Caenorhabditis elegans frh-1 Frataxin, mitochondrial

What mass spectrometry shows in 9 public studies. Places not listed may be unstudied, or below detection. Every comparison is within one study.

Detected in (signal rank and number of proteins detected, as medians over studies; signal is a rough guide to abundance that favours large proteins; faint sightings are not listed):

• whole body | rank 2500 of 5100 (3 studies, 2100 to 3300)
• whole animal | rank 2800 of 5200 (2 studies, 2500 to 3100)
• whole organism | rank 2700 of 4500 (3 studies, 1900 to 3300)

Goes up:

• soluble fraction of lysate from non-synchronized hsp-17 deletion Caenorhabditis elegans heated at 37 °C; added Hsp17 vs no added chaperone: 1.5-fold (n=4)
• whole adult C. elegans worms; day 5 vs day 1 of adulthood, wild type: 2.1-fold (n=4)